Title: Rpn family recombination-promoting nuclease/putative transposase (SCO4675), Streptomyces coelicolor

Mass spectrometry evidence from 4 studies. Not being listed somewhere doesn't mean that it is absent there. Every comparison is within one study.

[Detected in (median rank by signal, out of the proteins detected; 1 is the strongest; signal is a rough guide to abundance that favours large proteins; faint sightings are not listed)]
cultured cells [no. 610 of 1900 (4 studies, 290 to 1000)]

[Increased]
mycelium of Streptomyces coelicolor M145 from batch fermentations | 41 h vs 29 h after inoculation (after vs before phosphate depletion) | 1.8x (n=3)

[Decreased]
Streptomyces coelicolor colonies grown on SFM agar | strain 2H1A vs wild type | 1.7x (n=3)
Streptomyces coelicolor colonies grown on SFM agar | strain 2H1I vs wild type | 7.1x (n=3)
Streptomyces coelicolor colonies grown on SFM agar | strain 8H1B vs wild type | 2.5x (n=3)
Streptomyces coelicolor colonies grown on SFM agar | strain 9H1A vs wild type | 14x (n=3)
Streptomyces coelicolor colonies grown on SFM agar | strain 9H1B vs wild type | 1.6x (n=3)